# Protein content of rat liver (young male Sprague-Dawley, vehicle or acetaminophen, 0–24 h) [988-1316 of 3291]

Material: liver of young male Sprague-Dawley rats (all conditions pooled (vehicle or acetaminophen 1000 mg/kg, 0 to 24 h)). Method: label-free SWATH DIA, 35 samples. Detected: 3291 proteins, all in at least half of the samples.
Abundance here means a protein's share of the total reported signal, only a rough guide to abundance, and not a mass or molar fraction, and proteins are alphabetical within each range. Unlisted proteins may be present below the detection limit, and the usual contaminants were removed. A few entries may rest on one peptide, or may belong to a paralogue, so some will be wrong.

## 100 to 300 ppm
A1i3; AABR07026291.1; Aadac; Abca8a; Abcd3; Abhd11; Abhd6; Acacb; Acad9; Acp6; Acsl4; Acsm5; Actn1; Actr3; Adsl; Afm; Ahnak; Ahsa1; Ahsg; Akr1b1; Akr1e2; Ano6.
Anp32a; Anxa2; Aox1; Ap2a2; Ap2m1; Ap3d1; Apoa4; Aprt; Arf6; Arhgef10l; Arpc1b; Arpc2; Arpc4; Aspg; Atic; Atp1b1; Baiap2l1; Baz1b; Bgn; Bpnt1; C4; Ca1.
Ca5a; Cand2; Canx; Capza1; Capza2; Carhsp1; Cast; Cbr4; Ccdc124; Ccdc47; Cdc42; Ceacam1; Cebpz; Cept1; Cfl1; Ciao3; Clip1; Clpx; Cmbl; Cmc2; Coa3; Col6a1.
Cope; Copz1; Coq9; Coro1b; Coro1c; Cox6a1; Cox7a2l; Cpsf2; Crot; Cstf2t; Ctsa; Cttn; Cul5; Cyp2a2; Cyp2d3; Cyp4v2; Cyp51a1; Cyp7a1; Dap; Dctn3; Ddc; Ddx1.
Ddx42; Ddx5; Ddx58; Deptor; Dhx9; Dnaja1; Dnajc3; Dnm1l; Dnpep; Dpm1; Dpp3; Dpyd; Dpysl2; Dpysl3; Dsc2; Dstn; Dusp3; Echdc1; Echdc2; Eefsec; Ehd3; Eif3b.
Eif3f; Eif4a3; Eif4e; Elavl1; Emc1; Enpp1; Ephx2; Eps8l2; Erich5; Esyt1; Etf1; Faah; Fbl; Fkbp15; Fkbp3; Flnb; Galnt11; Gbf1; Gc; Gdi1; Get3; Glb1.
Gldc; Gls2; Gmppb; Gne; Gnpnat1; Golim4; Gosr2; Gprin3; Gsn; Gspt1; Gstp1; Gstt1; Gys2; Hal; Hdhd3; Hexim1; Hgs; Hmbs; Hnrnpa1; Hnrnpr; Hpx; Hsd17b8.
Hspa1a/Hspa1b; Hspa4; Hspg2; Hsph1; Htatsf1; Htra2; Hyi; Hyou1; Iah1; Idh3a; Ifi35; Igtp; Ilk; Ilvbl; Inpp5b; Isoc2; Itih4; Kif1b; Kpnb1; Kyat1; Larp1; Lasp1.
Lipa; Lnpk; LOC100359687; LOC314140; Lrpap1; Luc7l2; Lypla1; Manf; Map2k4; Mcfd2; Mcu; Mdn1; Mecr; Mfn2; Mrpl24; Msra; Mtdh; Mybbp1a; Mydgf; Myl9; Myo1b; Myo1c.
Myo6; Naca; Nadk2; Nap1l4; Ndufa6; Ndufs2; Ndufs8; Ndufv3; Nfib; Nherf1; Nomo1; Nqo2; Nt5e; Nucb2; Numb; Nup155; Nup210; Oat; Ola1; Opa1; Oplah; Pa2g4.
Paics; Papss1; Pdcd6ip; Pdlim1; Pdxk; Pdxp; Pea15; Pex11a; Pex6; Pgm2; Phkb; Pin4; Pls3; Pnpo; Pnpt1; Ppa2; Ppfia1; Ppp1r12c; Prdx4; Prxl2a; Psmb5; Psmb7.
Psmc6; Psmd11; Psmd13; Psmd4; Psmd7; Psme2; Pxmp2; Pxn; Rab14; Rab18; Rab33b; Rab3gap1; Rbks; Rbp1; Rdh11; RGD1305807; RGD1559909; Rock1; Romo1; Rpl19; Rpl34; Rps26.
Rtraf; Sacm1l; Safb; Sars1; Scfd2; Scpep1; Sds; Sec24b; Selenot; Septin11; Septin7; Serpina3n; Sfpq; Sgpl1; Slc25a11; Slc4a1; Slk; Snrnp70; Snx2; Srp54; Srpra; Srsf7.
Ssna1; Stim1; Strap; Stx4; Sult2a1; Supt5h; Surf4; Syncrip; Tardbp; Tbl2; Tgfbi; Thrap3; Tjp2; Tm9sf3; Tmed2; Tmed5; Tmsb4x; Tnc; Tpm3; Tpmt; Tpp2; Trim14.
Ttc37; Tuba4a; Txndc12; Tyk2; Ube2d3; Ube2k; Ubr4; Ufm1; Uggt1; Umps; Uqcrq; UST4r; Utrn; Vapa; Vars1; Vps35; Vtn; Vwa5a; Wars1; Xylb; Zc3h18.